## LOC100380696 (Fibronectin), Salmo salar

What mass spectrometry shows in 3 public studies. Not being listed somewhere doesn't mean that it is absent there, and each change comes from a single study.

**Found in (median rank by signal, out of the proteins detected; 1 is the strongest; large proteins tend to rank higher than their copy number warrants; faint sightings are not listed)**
blood plasma | #21 of 370 (1 study)
pituitary gland | #820 of 9400 (1 study)
blood serum | #180 of 440 (1 study)
cerebellum | #3200 of 9300 (1 study)
medulla oblongata | #3500 of 9100 (1 study)
telencephalon | #3700 of 9700 (1 study)
optic tectum | #4300 of 9400 (1 study)